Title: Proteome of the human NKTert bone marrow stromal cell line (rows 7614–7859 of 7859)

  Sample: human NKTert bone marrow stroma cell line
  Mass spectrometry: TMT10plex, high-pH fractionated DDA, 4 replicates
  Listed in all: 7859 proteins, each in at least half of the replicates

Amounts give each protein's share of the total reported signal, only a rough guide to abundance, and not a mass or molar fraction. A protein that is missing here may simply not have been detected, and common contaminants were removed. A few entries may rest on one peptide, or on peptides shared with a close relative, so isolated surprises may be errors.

  Diphthamide biosynthesis protein 3 (DPH3) [Q96FX2]	1.4 ppm
  Beta-1,4-N-acetylgalactosaminyltransferase 3 (B4GALNT3) [E9PHD9]	1.4 ppm
  Ligand of Numb protein X 2 (LNX2) [Q8N448]	1.3 ppm
  Guanine nucleotide exchange factor C9orf72 (C9orf72) [Q96LT7]	1.3 ppm
  Zinc finger and BTB domain-containing protein 41 (ZBTB41) [Q5SVQ8]	1.3 ppm
  Retinoic acid receptor alpha (RARA) [A8MUP8]	1.3 ppm
  Adenylate cyclase type 9 (ADCY9) [O60503]	1.3 ppm
  Rho GTPase-activating protein 32 (ARHGAP32) [A7KAX9]	1.3 ppm
  tRNA N(3)-cytidine methyltransferase METTL2A (METTL2A) [Q96IZ6]	1.3 ppm
  Trafficking kinesin-binding protein 1 (TRAK1) [H7C3T3]	1.3 ppm
  BTB/POZ domain-containing adapter for CUL3-mediated RhoA degradation protein 2 (TNFAIP1) [Q13829]	1.3 ppm
  Sphingomyelin phosphodiesterase 2 (SMPD2) [O60906]	1.3 ppm
  Afadin- and alpha-actinin-binding protein (SSX2IP) [Q9Y2D8]	1.3 ppm
  Serine/threonine-protein kinase/endoribonuclease IRE1 (ERN1) [O75460]	1.3 ppm
  Tumor necrosis factor receptor superfamily member 3 (LTBR) [F5H2E7]	1.3 ppm
  Sodium-dependent phosphate transport protein 2C (SLC34A3) [Q8N130]	1.3 ppm
  Cytosolic carboxypeptidase 1 (AGTPBP1) [J3KNS1]	1.3 ppm
  Mesoderm induction early response protein 3 (MIER3) [Q7Z3K6]	1.3 ppm
  Transmembrane protein 248 (TMEM248) [Q9NWD8]	1.2 ppm
  Coiled-coil and C2 domain-containing protein 2A (CC2D2A) [A0A140T8Y7]	1.2 ppm
  CUGBP Elav-like family member 6 (CELF6) [F6UBL3]	1.2 ppm
  Mitogen-activated protein kinase 9 (MAPK9) [P45984]	1.2 ppm
  Meiotic nuclear division protein 1 homolog (MND1) [Q9BWT6]	1.2 ppm
  Rho GTPase-activating protein 20 (ARHGAP20) [Q9P2F6]	1.2 ppm
  Choline/ethanolamine transporter FLVCR1 (FLVCR1) [Q9Y5Y0]	1.2 ppm
  E3 ubiquitin-protein ligase RLIM (RLIM) [Q9NVW2]	1.2 ppm
  Cystathionine gamma-lyase (CTH) [P32929]	1.2 ppm
  Interleukin-1 alpha (IL1A) [P01583]	1.2 ppm
  Dual specificity protein phosphatase 14 (DUSP14) [O95147]	1.2 ppm
  B-cell CLL/lymphoma 7 protein family member B (BCL7B) [Q9BQE9]	1.2 ppm
  Interleukin-13 receptor subunit alpha-2 (IL13RA2) [Q14627]	1.2 ppm
  Microtubule nucleation factor SSNA1 (SSNA1) [O43805]	1.2 ppm
  Semaphorin-3A (SEMA3A) [Q14563]	1.2 ppm
  Transcriptional adapter 1 (TADA1) [Q96BN2]	1.2 ppm
  Inactive serine/threonine-protein kinase VRK3 (VRK3) [M0QX88]	1.2 ppm
  Zinc finger protein 827 (ZNF827) [Q17R98]	1.2 ppm
  RNA-binding protein 4B (RBM4B) [Q9BQ04]	1.2 ppm
  Protein aurora borealis (BORA) [A0A087WV86]	1.2 ppm
  Limb region 1 protein homolog (LMBR1) [F2Z2Z3]	1.2 ppm
  NAD-dependent protein deacetylase sirtuin-7 (SIRT7) [I3L480]	1.1 ppm
  Protocadherin beta-10 (PCDHB10) [Q9UN67]	1.1 ppm
  Glucosylceramide transporter ABCA12 (ABCA12) [Q86UK0]	1.1 ppm
  Transcription factor Sp2 (SP2) [Q02086]	1.1 ppm
  ZNF507 protein (ZNF507) [B9EGE7]	1.1 ppm
  DNA polymerase delta subunit 4 (POLD4) [Q9HCU8]	1.1 ppm
  Tetratricopeptide repeat domain 8 isoform 1 (TTC8) [A0A0C4DGX9]	1.1 ppm
  Zinc finger and SCAN domain-containing protein 29 (ZSCAN29) [A0A0C4DGM2]	1.1 ppm
  Zinc finger protein 444 (ZNF444) [K7EJ91]	1.1 ppm
  Zinc finger protein 341 (ZNF341) [E9PN62]	1.1 ppm
  Gap junction gamma-1 protein (GJC1) [K7ERH3]	1.1 ppm
  Receptor-type tyrosine-protein phosphatase epsilon (PTPRE) [P23469]	1.1 ppm
  Hepatocyte growth factor activator (HGFAC) [D6RAR4]	1.1 ppm
  PHD finger protein 12 (PHF12) [Q96QT6]	1.1 ppm
  Growth factor receptor-bound protein 10 (GRB10) [Q13322]	1.1 ppm
  GDNF family receptor alpha-1 (GFRA1) [P56159]	1.1 ppm
  Receptor-binding cancer antigen-expressed on SiSo cells (EBAG9) [E9PN10]	1.1 ppm
  Protein FAM122B (PABIR2) [G1UD79]	1.1 ppm
  CREB-regulated transcription coactivator 2 (CRTC2) [Q53ET0]	1.1 ppm
  cAMP-dependent protein kinase inhibitor alpha (PKIA) [P61925]	1.1 ppm
  UPF0544 protein C5orf45 (C5ORF45) [B7Z1T6]	1 ppm
  Biogenesis of lysosome-related organelles complex 1 subunit 2 (BLOC1S2) [Q6QNY1]	1 ppm
  WAS protein family homolog 6 (WASH6P) [Q9NQA3]	1 ppm
  11-cis retinol dehydrogenase (RDH5) [F8VVC7]	1 ppm
  Dual-specificity protein kinase CLK1 (CLK1) [F8WBF5]	1 ppm
  Sushi repeat-containing protein SRPX2 (SRPX2) [O60687]	1 ppm
  O-phosphoseryl-tRNA(Sec) selenium transferase (SEPSECS) [Q9HD40]	1 ppm
  Solute carrier family 2, facilitated glucose transporter member 10 (SLC2A10) [O95528]	1 ppm
  Mitochondrial fission process protein 1 (MTFP1) [B5MC22]	1 ppm
  F-box only protein 5 (FBXO5) [Q9UKT4]	1 ppm
  Vesicle-associated membrane protein 2 (VAMP2) [J3QRU4]	1 ppm
  Junctional cadherin 5-associated protein (JCAD) [Q9P266]	1 ppm
  DNA-binding protein inhibitor ID-3 (ID3) [Q02535]	0.99 ppm
  Bromodomain testis-specific protein (BRDT) [Q58F21]	0.99 ppm
  Tetraspanin (TSPAN14) [H7BXY6]	0.99 ppm
  Transmembrane protein adipocyte-associated 1 (TPRA1) [Q86W33]	0.99 ppm
  Metallo-beta-lactamase domain-containing protein 1 (MBLAC1) [A4D2B0]	0.98 ppm
  Tripartite motif-containing protein 14 (TRIM14) [Q14142]	0.98 ppm
  BCL-6 corepressor (BCOR) [A6NE70]	0.98 ppm
  Zinc finger and BTB domain-containing protein 24 (ZBTB24) [O43167]	0.97 ppm
  Uncharacterized protein C1orf198 (C1orf198) [Q9H425]	0.97 ppm
  Lysosomal cobalamin transport escort protein LMBD1 (LMBRD1) [Q9NUN5]	0.96 ppm
  Methyltransferase-like protein 22 (METTL22) [H3BTF5]	0.96 ppm
  Large ribosomal subunit protein bL12m (MRPL12) [P52815]	0.95 ppm
  Zinc finger MIZ domain-containing protein 2 (ZMIZ2) [A0A087X127]	0.95 ppm
  E3 ubiquitin-protein ligase FANCL (FANCL) [B5MC31]	0.94 ppm
  Nuclear factor of activated T-cells, cytoplasmic 2 (NFATC2) [Q13469]	0.94 ppm
  Vasculin-like protein 1 (GPBP1L1) [Q9HC44]	0.94 ppm
  Isthmin-1 (ISM1) [B1AKI9]	0.94 ppm
  Kelch-like protein 36 (KLHL36) [Q8N4N3]	0.94 ppm
  SNF-related serine/threonine-protein kinase (SNRK) [E7EUC4]	0.94 ppm
  5'-AMP-activated protein kinase subunit beta-1 (PRKAB1) [Q9Y478]	0.93 ppm
  Hephaestin (HEPH) [A0A0C4DG76]	0.92 ppm
  Pecanex-like protein 1 (PCNX1) [Q96RV3]	0.92 ppm
  2-oxoglutarate and iron-dependent oxygenase JMJD4 (JMJD4) [Q9H9V9]	0.92 ppm
  Calcium-dependent secretion activator 2 (CADPS2) [A0A087X1P3]	0.91 ppm
  Lysine-specific demethylase 6A (KDM6A) [A0A087X0R0]	0.9 ppm
  Roquin-1 (RC3H1) [Q5TC82]	0.9 ppm
  Twinkle mtDNA helicase (TWNK) [Q96RR1]	0.89 ppm
  Zinc transporter ZIP1 (SLC39A1) [Q5T4K2]	0.89 ppm
  tRNA pseudouridine synthase-like 1 (PUSL1) [Q8N0Z8]	0.89 ppm
  Nebulette (NEBL) [O76041]	0.89 ppm
  ER degradation-enhancing alpha-mannosidase-like protein 1 (EDEM1) [Q92611]	0.89 ppm
  Tubulin polyglutamylase complex subunit 1 (TPGS1) [Q6ZTW0]	0.89 ppm
  P antigen family member 5 (PAGE5) [Q5JUL1]	0.89 ppm
  Hsp90 co-chaperone Cdc37-like 1 (CDC37L1) [B1AL69]	0.88 ppm
  Transcription factor E2F7 (E2F7) [F8VSE7]	0.88 ppm
  USP6 N-terminal-like protein (USP6NL) [Q92738]	0.88 ppm
  Delta and Notch-like epidermal growth factor-related receptor (DNER) [Q8NFT8]	0.87 ppm
  Nuclear receptor-interacting protein 3 (NRIP3) [E9PIW3]	0.87 ppm
  Zinc finger HIT domain-containing protein 1 (ZNHIT1) [O43257]	0.86 ppm
  Vacuolar fusion protein MON1 homolog A (MON1A) [A0A0A0MSQ9]	0.86 ppm
  Zinc finger protein 654 (ZNF654) [Q8IZM8]	0.86 ppm
  Zinc finger protein AEBP2 (AEBP2) [H7BYT4]	0.85 ppm
  Transporter (SLC6A8) [H7C222]	0.85 ppm
  Cancer/testis antigen 2 (CTAG2) [O75638]	0.83 ppm
  Cytochrome c oxidase assembly protein COX19 (COX19) [Q49B96]	0.83 ppm
  Protein orai-3 (ORAI3) [Q9BRQ5]	0.82 ppm
  Cytoplasmic FMR1-interacting protein 2 (CYFIP2) [E7EVJ5]	0.81 ppm
  Probable fibrosin-1 (FBRS) [J3KNZ9]	0.81 ppm
  Zinc finger protein 385A (ZNF385A) [Q96PM9]	0.8 ppm
  Fanconi anemia group B protein (FANCB) [Q8NB91]	0.79 ppm
  Centrosomal protein of 41 kDa (CEP41) [Q9BYV8]	0.79 ppm
  Alpha-(1,3)-fucosyltransferase 4 (FUT4) [P22083]	0.78 ppm
  Aldehyde dehydrogenase family 3 member B1 (ALDH3B1) [P43353]	0.78 ppm
  GrpE protein homolog 2, mitochondrial (GRPEL2) [Q8TAA5]	0.77 ppm
  Protocadherin beta-16 (PCDHB16) [Q9NRJ7]	0.77 ppm
  GRAM domain-containing protein 4 (GRAMD4) [Q6IC98]	0.77 ppm
  Calcium uptake protein 3, mitochondrial (MICU3) [Q86XE3]	0.77 ppm
  ATP-dependent DNA helicase Q4 (RECQL4) [O94761]	0.76 ppm
  Pregnancy-specific beta-1-glycoprotein 7 (PSG7) [Q13046]	0.75 ppm
  Adiponectin receptor protein 1 (ADIPOR1) [C9J0W7]	0.73 ppm
  Probable proline--tRNA ligase, mitochondrial (PARS2) [Q7L3T8]	0.73 ppm
  Nucleoside diphosphate-linked moiety X motif 22 (NUDT22) [H0YGG2]	0.73 ppm
  Alpha-protein kinase 2 (ALPK2) [Q86TB3]	0.72 ppm
  Kelch-like protein 5 (KLHL5) [Q96PQ7]	0.72 ppm
  6-phosphofructo-2-kinase/fructose-2,6-bisphosphatase 4 (PFKFB4) [Q16877]	0.72 ppm
  E3 ubiquitin-protein ligase TRIM36 (TRIM36) [E9PBG3]	0.72 ppm
  PAXIP1-associated glutamate-rich protein 1 (H3BTX0)	0.72 ppm
  Activity-dependent neuroprotector homeobox protein 2 (ADNP2) [Q6IQ32]	0.71 ppm
  Neurobeachin-like protein 2 (NBEAL2) [Q6ZNJ1]	0.71 ppm
  Renalase (RNLS) [F6XA08]	0.7 ppm
  Magnesium transporter NIPA1 (NIPA1) [Q7RTP0]	0.7 ppm
  Histone-lysine N-methyltransferase ASH1L (ASH1L) [Q9NR48]	0.7 ppm
  Glypican-6 (GPC6) [Q9Y625]	0.69 ppm
  TBC1 domain family member 1 (TBC1D1) [Q86TI0]	0.68 ppm
  KxDL motif-containing protein 1 (KXD1) [M0QX74]	0.68 ppm
  Probable tRNA (uracil-O(2)-)-methyltransferase (TRMT44) [Q8IYL2]	0.67 ppm
  Ubiquitin carboxyl-terminal hydrolase 42 (USP42) [C9JPC9]	0.67 ppm
  Crossover junction endonuclease MUS81 (MUS81) [E9PRI1]	0.66 ppm
  EMILIN-2 (EMILIN2) [Q9BXX0]	0.66 ppm
  Netrin-G1 (NTNG1) [Q9Y2I2]	0.65 ppm
  Protein N-lysine methyltransferase METTL21A (METTL21A) [C9JES0]	0.65 ppm
  Manganese-dependent ADP-ribose/CDP-alcohol diphosphatase (ADPRM) [Q3LIE5]	0.63 ppm
  Transmembrane protein 51 (TMEM51) [Q9NW97]	0.63 ppm
  MAPK-interacting and spindle-stabilizing protein-like (MAPK1IP1L) [Q8NDC0]	0.62 ppm
  Complement C1s subcomponent (A0A087X232)	0.61 ppm
  AP-3 complex subunit mu-2 (AP3M2) [E5RJ52]	0.6 ppm
  Integrin alpha-X (ITGAX) [H3BN02]	0.6 ppm
  DNA polymerase lambda (POLL) [Q5JQP2]	0.6 ppm
  NHS-like protein 3 (NHSL3) [Q9P206]	0.59 ppm
  Protocadherin beta-2 (PCDHB2) [Q9Y5E7]	0.59 ppm
  Ras-related protein Rab-6B (RAB6B) [Q9NRW1]	0.59 ppm
  CTD small phosphatase-like protein (CTDSPL) [H7C2S4]	0.59 ppm
  Tubulin beta-4A chain (TUBB4A) [M0QYM7]	0.58 ppm
  Lebercilin (LCA5) [Q86VQ0]	0.58 ppm
  Tripartite motif-containing protein 16 (TRIM16) [O95361]	0.58 ppm
  Peroxisome biogenesis factor 2 (PEX2) [E5RIW9]	0.57 ppm
  Apolipoprotein L1 (APOL1) [O14791]	0.57 ppm
  Dixin (DIXDC1) [Q155Q3]	0.57 ppm
  Endosomal/lysomomal potassium channel TMEM175 (TMEM175) [D6RAU7]	0.56 ppm
  Kelch repeat and BTB domain-containing protein 2 (KBTBD2) [Q8IY47]	0.56 ppm
  Bifunctional heparan sulfate N-deacetylase/N-sulfotransferase 2 (NDST2) [P52849]	0.55 ppm
  Serine protease 23 (PRSS23) [O95084]	0.54 ppm
  Ral guanine nucleotide dissociation stimulator-like 1 (RGL1) [Q9NZL6]	0.53 ppm
  Pentatricopeptide repeat-containing protein 2, mitochondrial (PTCD2) [Q8WV60]	0.53 ppm
  Centromere protein R (ITGB3BP) [Q13352]	0.52 ppm
  Genetic suppressor element 1 (GSE1) [H0Y613]	0.52 ppm
  Semaphorin-4F (SEMA4F) [A0A087WYZ7]	0.52 ppm
  Protein PRR14L (PRR14L) [Q5THK1]	0.51 ppm
  Paraneoplastic antigen Ma1 (PNMA1) [Q8ND90]	0.49 ppm
  Beta-secretase 1 (BACE1) [E9PJG7]	0.49 ppm
  PAX-interacting protein 1 (PAXIP1) [Q6ZW49]	0.47 ppm
  Jouberin (AHI1) [Q8N157]	0.47 ppm
  Xylosyltransferase 2 (XYLT2) [Q9H1B5]	0.46 ppm
  Protein THEMIS2 (THEMIS2) [Q5TEJ8]	0.46 ppm
  Erythrocyte membrane protein band 4.2 (EPB42) [F5H563]	0.46 ppm
  Liprin-alpha-3 (PPFIA3) [O75145]	0.43 ppm
  CAAX prenyl protease 2 (RCE1) [E9PI08]	0.43 ppm
  Membrane progestin receptor alpha (PAQR7) [Q86WK9]	0.43 ppm
  Ryanodine receptor 3 (RYR3) [A0A087X080]	0.43 ppm
  Y+L amino acid transporter 2 (SLC7A6) [E7EPZ8]	0.43 ppm
  Amyloid-beta A4 precursor protein-binding family A member 2 (APBA2) [Q99767]	0.43 ppm
  Phenazine biosynthesis-like domain-containing protein (PBLD) [P30039]	0.42 ppm
  E3 ubiquitin-protein ligase Topors (TOPORS) [Q9NS56]	0.42 ppm
  Protein mono-ADP-ribosyltransferase PARP16 (PARP16) [Q8N5Y8]	0.42 ppm
  Liprin-beta-2 (PPFIBP2) [Q8ND30]	0.42 ppm
  Pleckstrin homology domain-containing family G member 3 (PLEKHG3) [A1L390]	0.42 ppm
  Transcription factor HIVEP2 (HIVEP2) [P31629]	0.42 ppm
  Centrosomal protein CCDC61 (CCDC61) [Q9Y6R9]	0.41 ppm
  UL16-binding protein 2 (ULBP2) [Q9BZM5]	0.41 ppm
  Zinc finger HIT domain-containing protein 2 (ZNHIT2) [Q9UHR6]	0.41 ppm
  Zinc finger BED domain-containing protein 5 (ZBED5) [Q49AG3]	0.41 ppm
  Leucine-rich repeat and fibronectin type-III domain-containing protein 4 (LRFN4) [Q6PJG9]	0.41 ppm
  Exostosin-like 1 (EXTL1) [Q92935]	0.41 ppm
  Bromodomain and WD repeat-containing protein 1 (BRWD1) [Q9NSI6]	0.39 ppm
  Rhotekin (RTKN) [Q9BST9]	0.38 ppm
  G protein-coupled receptor 161, isoform CRA_b (GPR161) [A0A0A0MQW8]	0.37 ppm
  Arf-GAP with SH3 domain, ANK repeat and PH domain-containing protein 3 (ASAP3) [Q8TDY4]	0.37 ppm
  Nuclear pore membrane glycoprotein 210 (NUP210) [Q8TEM1]	0.36 ppm
  Neugrin (NGRN) [Q9NPE2]	0.36 ppm
  ABI gene family member 3 (ABI3) [Q9P2A4]	0.36 ppm
  Ethanolaminephosphotransferase 1 (EPT1) [A0A087WW58]	0.36 ppm
  Matrix metalloproteinase-20 (MMP20) [O60882]	0.35 ppm
  E3 SUMO-protein ligase PIAS1 (PIAS1) [O75925]	0.35 ppm
  Sodium-independent sulfate anion transporter (SLC26A11) [Q86WA9]	0.35 ppm
  Coiled-coil-helix-coiled-coil-helix domain-containing protein 5 (CHCHD5) [Q9BSY4]	0.35 ppm
  CCN family member 3 (CCN3) [P48745]	0.34 ppm
  Methionine-R-sulfoxide reductase B2, mitochondrial (MSRB2) [Q9Y3D2]	0.34 ppm
  Calcium/calmodulin-dependent protein kinase type II subunit beta (CAMK2B) [Q13554]	0.33 ppm
  PAS domain-containing serine/threonine-protein kinase (PASK) [Q96RG2]	0.33 ppm
  DNA polymerase iota (POLI) [J3KQ09]	0.32 ppm
  Neurensin-2 (NRSN2) [Q9GZP1]	0.31 ppm
  Membrane-associated phosphatidylinositol transfer protein 2 (PITPNM2) [Q9BZ72]	0.31 ppm
  TAK1-binding protein 3, isoform CRA_c (TAB3) [F6SS63]	0.3 ppm
  Ankyrin repeat domain-containing protein 26 (ANKRD26) [E7ESJ3]	0.29 ppm
  DnaJ homolog subfamily C member 14 (H0YHG0)	0.29 ppm
  Cullin-9 (CUL9) [E9PEZ1]	0.29 ppm
  Retinoblastoma-like protein 2 (RBL2) [A0A0A0MTM7]	0.29 ppm
  Breast cancer type 1 susceptibility protein (BRCA1) [P38398]	0.28 ppm
  Protein BEX1 (BEX1) [Q9HBH7]	0.27 ppm
  Peroxisome biogenesis factor 10 (PEX10) [D6RBB0]	0.27 ppm
  Serine/threonine-protein phosphatase 4 regulatory subunit 4 (PPP4R4) [Q6NUP7]	0.25 ppm
  WD repeat-containing protein 81 (WDR81) [A0A0J9YXM6]	0.25 ppm
  RCC1 and BTB domain-containing protein 1 (RCBTB1) [Q8NDN9]	0.24 ppm
  Ral guanine nucleotide dissociation stimulator-like 2 (RGL2) [O15211]	0.24 ppm
  RE1-silencing transcription factor (REST) [Q13127]	0.22 ppm
  UPF0449 protein C19orf25 (C19ORF25) [K7EK56]	0.21 ppm
  Immediate early response 3-interacting protein 1 (IER3IP1) [Q9Y5U9]	0.2 ppm
  DNA repair protein RAD51 homolog 2 (RAD51B) [A0A0A0MS18]	0.2 ppm
  Tumor necrosis factor receptor superfamily member 12A (TNFRSF12A) [I3L1J9]	0.19 ppm
  Lysosomal amino acid transporter 1 homolog (SLC66A1) [Q6ZP29]	0.17 ppm
  Solute carrier family 41 member 1 (SLC41A1) [Q8IVJ1]	0.17 ppm
  cAMP-responsive element modulator (CREM) [G5E998]	0.16 ppm
  Neuroserpin (SERPINI1) [Q99574]	0.16 ppm
  Hereditary hemochromatosis protein (HFE) [F8W7W8]	0.12 ppm
  Tumor necrosis factor receptor superfamily member 19L (RELT) [Q969Z4]	0.11 ppm